HINT3 (Adenosine 5'-monophosphoramidase HINT3), Bos taurus [Q2YDJ4]

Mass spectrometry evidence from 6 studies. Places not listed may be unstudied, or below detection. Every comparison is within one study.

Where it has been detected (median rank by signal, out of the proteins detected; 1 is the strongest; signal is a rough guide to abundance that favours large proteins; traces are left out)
- sperm	rank 1200 of 2100 (2 studies, 1100 to 1300)
- submandibular gland	rank 1900 of 3100 (1 study)
- kidney	rank 2900 of 5200 (1 study)

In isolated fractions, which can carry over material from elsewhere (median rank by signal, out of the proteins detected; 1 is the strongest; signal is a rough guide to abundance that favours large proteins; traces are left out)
- heart, mitochondria	rank 870 of 3500 (1 study)
- rod outer segments, membranes	rank 880 of 2900 (1 study)